Fjoh_3389 (Candidate beta-glycosidase Glycoside hydrolase family 3) in Flavobacterium johnsoniae

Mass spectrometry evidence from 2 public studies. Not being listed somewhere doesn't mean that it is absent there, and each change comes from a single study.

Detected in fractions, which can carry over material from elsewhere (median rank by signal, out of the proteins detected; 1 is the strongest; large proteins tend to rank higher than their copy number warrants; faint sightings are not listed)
cultured cells, soluble fraction | rank 220 of 2400 (1 study)
cultured cells, outer membrane | rank 270 of 1800 (1 study)
cultured cells, culture medium | rank 230 of 1200 (1 study)
cultured cells, membranes | rank 310 of 1800 (1 study)

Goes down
lolB1 deletion vs wild type — outer membrane fraction of Flavobacterium johnsoniae UW101 grown in CYE medium — 3.9x (n=5)